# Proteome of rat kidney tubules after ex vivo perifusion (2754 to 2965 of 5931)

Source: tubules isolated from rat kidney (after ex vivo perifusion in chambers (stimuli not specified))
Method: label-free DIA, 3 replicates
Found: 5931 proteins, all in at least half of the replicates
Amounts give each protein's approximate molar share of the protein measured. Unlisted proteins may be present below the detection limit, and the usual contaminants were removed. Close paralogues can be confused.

Epb41l5 — 10 ppm
Nqo1 — 10 ppm
Slc17a5 — 10 ppm
Wasl — 10 ppm
Fnbp1l — 10 ppm
Hikeshi — 10 ppm
Lgalsl — 10 ppm
Adsl — 10 ppm
Nhlrc2 — 10 ppm
Agps — 10 ppm
Faf2 — 10 ppm
Impa2 — 10 ppm
Xpo7 — 10 ppm
Arhgap18 — 10 ppm
Nudt4 — 10 ppm
Csnk1d — 10 ppm
Ugt1a7 — 10 ppm
Vamp3 — 10 ppm
Igf2r — 10 ppm
Rangap1 — 10 ppm
Rcsd1 — 10 ppm
Them7 — 10 ppm
Tmem223 — 10 ppm
Slc2a13 — 10 ppm
Prkcd — 10 ppm
Lmf2 — 10 ppm
Ablim1 — 10 ppm
Emcn — 10 ppm
Dkc1 — 10 ppm
Rab38 — 10 ppm
Kcnj15 — 10 ppm
Ccar1 — 10 ppm
Col4a4 — 10 ppm
Cdh5 — 10 ppm
Tspan9 — 10 ppm
Denr — 10 ppm
Fxr1 — 10 ppm
Prpf40a — 10 ppm
Pcyox1l — 10 ppm
Golga2 — 10 ppm
Parp12 — 10 ppm
Commd9 — 10 ppm
Pi4k2a — 10 ppm
Top2b — 10 ppm
Mfn1 — 10 ppm
Slc22a4 — 10 ppm
Mov10 — 10 ppm
Vps4a — 10 ppm
Sdf4 — 10 ppm
Tk2 — 10 ppm
Sft2d3 — 10 ppm
Golph3 — 10 ppm
Ptprj — 10 ppm
Oma1 — 10 ppm
Ces2h — 10 ppm
Nolc1 — 10 ppm
Igtp — 10 ppm
Col4a1 — 9.9 ppm
Ppie — 9.9 ppm
Larp4 — 9.9 ppm
Slc8a1 — 9.9 ppm
Plekhf2 — 9.9 ppm
Acly — 9.9 ppm
Phactr4 — 9.8 ppm
Gimap4 — 9.8 ppm
C4b — 9.8 ppm
Efr3a — 9.8 ppm
Rab3a — 9.8 ppm
Impdh2 — 9.8 ppm
Itgb6 — 9.8 ppm
Dnase2 — 9.8 ppm
Man2a1 — 9.8 ppm
Lrrfip2 — 9.8 ppm
Abcc3 — 9.8 ppm
Iars1 — 9.8 ppm
Stam — 9.7 ppm
Bcas2 — 9.7 ppm
Cpsf7 — 9.7 ppm
C1galt1 — 9.7 ppm
Commd4 — 9.7 ppm
Cnp — 9.7 ppm
Ciao3 — 9.7 ppm
Polr2e — 9.7 ppm
Pacs1 — 9.7 ppm
Dnajc6 — 9.7 ppm
Tnpo1 — 9.7 ppm
Impact — 9.6 ppm
Mcam — 9.6 ppm
Rhpn2 — 9.6 ppm
Fscn1 — 9.6 ppm
Gtpbp3 — 9.6 ppm
Q6AY64 UPF0669 protein C6orf120 homolog — 9.6 ppm
Xpo1 — 9.6 ppm
Tcaim — 9.6 ppm
Sh3yl1 — 9.6 ppm
Rbm17 — 9.6 ppm
Slc35b2 — 9.6 ppm
Trappc12 — 9.6 ppm
Niban2 — 9.5 ppm
Zfp512 — 9.5 ppm
Ttgn1 — 9.5 ppm
Enpp5 — 9.5 ppm
Ipo9 — 9.5 ppm
Stmn1 — 9.5 ppm
Trabd — 9.5 ppm
Ptk2 — 9.5 ppm
Stk3 — 9.4 ppm
Etl4 — 9.4 ppm
Rnf185 — 9.4 ppm
Ythdf3 — 9.4 ppm
Trmt11 — 9.4 ppm
Slc67a1 — 9.4 ppm
Luzp1 — 9.4 ppm
Trappc5 — 9.4 ppm
Snrpc — 9.4 ppm
Mob1a — 9.4 ppm
Acin1 — 9.4 ppm
Ctsz — 9.4 ppm
Uaca — 9.4 ppm
Ccz1 — 9.3 ppm
Dhrs11 — 9.3 ppm
Slc19a1 — 9.3 ppm
Stra6 — 9.3 ppm
Lratd2 — 9.3 ppm
Ilvbl — 9.3 ppm
Eif2b2 — 9.3 ppm
Washc1 — 9.3 ppm
Stx18 — 9.3 ppm
Myadm — 9.3 ppm
Slc33a1 — 9.3 ppm
Cul2 — 9.2 ppm
Fbxo30 — 9.2 ppm
Tbl2 — 9.2 ppm
Rbpms2 — 9.2 ppm
Ptdss2 — 9.2 ppm
Pex11b — 9.2 ppm
Uqcc4 — 9.2 ppm
C4bpa — 9.2 ppm
Bsnd — 9.2 ppm
Dnajc30 — 9.2 ppm
Wars1 — 9.2 ppm
Arhgap27 — 9.2 ppm
Gtpbp1 — 9.2 ppm
Shank3 — 9.2 ppm
Cul5 — 9.1 ppm
Cd151 — 9.1 ppm
Rbm25 — 9.1 ppm
Mrpl46 — 9.1 ppm
Snta1 — 9.1 ppm
Gart — 9.1 ppm
Smarcc2 — 9.1 ppm
Alcam — 9.1 ppm
Spryd7 — 9.1 ppm
Snx18 — 9.1 ppm
Cog4 — 9.1 ppm
Serpinf2 — 9.1 ppm
Gas2 — 9.1 ppm
Pts — 9 ppm
Bak1 — 9 ppm
Sil1 — 9 ppm
Meak7 — 9 ppm
P3h2 — 8.9 ppm
Zranb2 — 8.9 ppm
Sgpl1 — 8.9 ppm
Gfer — 8.9 ppm
Klc1 — 8.9 ppm
Kdm1a — 8.9 ppm
Cog7 — 8.9 ppm
Erap1 — 8.9 ppm
Mtap — 8.9 ppm
Patj — 8.8 ppm
Ube2z — 8.8 ppm
Erc2 — 8.8 ppm
Mrpl10 — 8.8 ppm
Cul3 — 8.8 ppm
Trir — 8.8 ppm
Fermt3 — 8.8 ppm
Mark3 — 8.8 ppm
Rbm4b — 8.8 ppm
Vps13a — 8.7 ppm
Abhd17a — 8.7 ppm
Gatb — 8.7 ppm
Dtnbp1 — 8.7 ppm
Psip1 — 8.7 ppm
Rufy2 — 8.7 ppm
Bag1 — 8.7 ppm
Coro7 — 8.7 ppm
Usp47 — 8.7 ppm
Atg5 — 8.7 ppm
Ssu72 — 8.6 ppm
Ppp1r11 — 8.6 ppm
Slain2 — 8.6 ppm
Psen1 — 8.6 ppm
Abhd4 — 8.6 ppm
Ciao2b — 8.6 ppm
Bgn — 8.5 ppm
Samd4b — 8.5 ppm
Washc3 — 8.5 ppm
Gba1 — 8.5 ppm
Ctnnbl1 — 8.5 ppm
Hspa13 — 8.5 ppm
Fam98c — 8.5 ppm
Galt — 8.5 ppm
Ckap5 — 8.5 ppm
Rarres2 — 8.5 ppm
Ro60 — 8.5 ppm
Slc9a6 — 8.5 ppm
Ubqln2 — 8.5 ppm
Ubl3 — 8.4 ppm
Dnajc9 — 8.4 ppm
Ciapin1 — 8.4 ppm
Slc6a6 — 8.4 ppm